ECHDC3, enoyl CoA hydratase domain containing 3, Equus caballus [A0A5F5PHP4]

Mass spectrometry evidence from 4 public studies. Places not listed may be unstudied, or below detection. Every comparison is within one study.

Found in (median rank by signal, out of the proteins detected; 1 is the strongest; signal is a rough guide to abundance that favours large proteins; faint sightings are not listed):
- right atrium  no. 870 of 3900 (2 studies, 700 to 1000)
- left atrium  no. 790 of 3100 (3 studies, 610 to 1100)
- left ventricle  no. 870 of 3600 (2 studies, 700 to 1000)
- right ventricle  no. 1100 of 4600 (1 study)
- endometrium  no. 1400 of 2000 (1 study)